Gyg, Glycogenin, isoform E, Drosophila melanogaster

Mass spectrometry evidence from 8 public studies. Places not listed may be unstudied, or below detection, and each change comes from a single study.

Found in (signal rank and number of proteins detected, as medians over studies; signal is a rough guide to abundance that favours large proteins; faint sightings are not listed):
• head [#500 of 5100 (2 studies, 300 to 700)]
• prepupa [#680 of 6900 (1 study)]
• larva [#950 of 5100 (2 studies, 820 to 1100)]
• flight muscle [#640 of 2200 (1 study)]
• testis [#1800 of 5700 (1 study)]

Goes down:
• dissected guts of adult female Drosophila melanogaster; P. entomophila infection (16 h) vs uninfected: 1.6-fold (n=5)

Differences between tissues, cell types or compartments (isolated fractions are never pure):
• Drosophila melanogaster; jump muscle vs flight muscle: 2.7-fold lower (n=2)